== RSM23, Small ribosomal subunit protein mS29 in Saccharomyces cerevisiae ==

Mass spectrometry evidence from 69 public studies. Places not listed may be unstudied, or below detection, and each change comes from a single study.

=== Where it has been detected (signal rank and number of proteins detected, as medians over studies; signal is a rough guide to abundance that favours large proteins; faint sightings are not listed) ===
  cultured cells [rank 1200 of 3500 (54 studies, middle half 850 to 1700)]
  meiotic cells [rank 1300 of 2600 (1 study)]
  colonies [rank 1700 of 2500 (1 study)]

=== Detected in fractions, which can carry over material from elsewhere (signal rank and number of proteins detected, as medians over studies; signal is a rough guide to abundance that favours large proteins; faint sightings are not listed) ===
  cultured cells, mitochondria [rank 200 of 2000 (6 studies, 64 to 360)]
  cultured cells, crude membranes [rank 430 of 3500 (1 study)]
  cultured cells, vacuoles [rank 370 of 2100 (1 study)]
  cultured cells, ribosomes [rank 380 of 1900 (1 study)]
  cultured cells, 3,000 g pellet [rank 710 of 3900 (1 study)]
  cultured cells, chromatin [rank 790 of 4300 (2 studies, 500 to 1100)]
  cultured cells, 1,000 g pellet [rank 780 of 3900 (1 study)]
  cultured cells, carbonate-washed membranes [rank 720 of 2900 (1 study)]

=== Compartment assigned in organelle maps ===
  mitochondrion [yeast cells]

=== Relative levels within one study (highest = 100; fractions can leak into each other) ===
  fractions of cultured cells: crude membranes 100, carbonate-washed membranes 70, whole 68, ER membranes, Rtn1 immunoisolation 33
  fractions of cultured cells: 3,000 g pellet 100, 1,000 g pellet 82, 6,000 g pellet 22, 12,000 g pellet 1

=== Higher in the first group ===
  Saccharomyces cerevisiae cells | ethanol vs glucose as carbon source, wild type | 2.2x (n=4)
  whole cells of Saccharomyces cerevisiae strain BY4741 | oleate vs glucose as carbon source | 1.8x (n=4)

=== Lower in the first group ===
  Saccharomyces cerevisiae chemostat cultures at dilution rate 0.2 per hour | nitrogen limitation (C/N 50) vs carbon limitation | 1.5x (n=2)
  Saccharomyces cerevisiae chemostat cultures at dilution rate 0.2 per hour | nitrogen limitation (C/N 115) vs carbon limitation | 1.8x (n=2)
  Saccharomyces cerevisiae cells grown in synthetic complete glucose medium | ups1Δ vs wild type | 1.8x (n=4)
  diploid SK1 budding yeast cells | 10 h vs 0 h in sporulation medium | 1.8x (n=3)
  mitochondria isolated from Saccharomyces cerevisiae YPH499 cells | 37 °C vs 23 °C in wild type | 1.9x (n=4)

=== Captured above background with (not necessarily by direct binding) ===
  anti-HA pull-downs from Saccharomyces cerevisiae cell lysates | HA-PUB1 WT pull-down vs background control pull-down | 7.3x (n=5)
  anti-FLAG pull-downs from Saccharomyces cerevisiae cells | FLAG-tagged Jlp2 pull-down vs HA-tagged Jlp2 control | 9x (n=4)
  anti-FLAG pull-downs from lysed mitochondria of Saccharomyces cerevisiae | Phb2-FLAG pull-down vs untagged wild-type control, LDS elution | 3.2x (n=3)

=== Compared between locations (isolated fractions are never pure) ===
  high-speed sedimentation fractions of cross-linked lysate of Saccharomyces cerevisiae cells expressing Myc-tagged Tpk3 | pellet vs supernatant fraction, unstressed | 2.6x higher (n=3)
  Saccharomyces cerevisiae cells expressing Elo3 bait grown in SCD complete medium | Elo3-isolated ER membranes vs whole cell lysate | 2.2x lower (n=3)
  Saccharomyces cerevisiae cells expressing Rtn1 bait grown in SCD complete medium | Rtn1-isolated ER membranes vs whole cell lysate | 2.1x lower (n=3)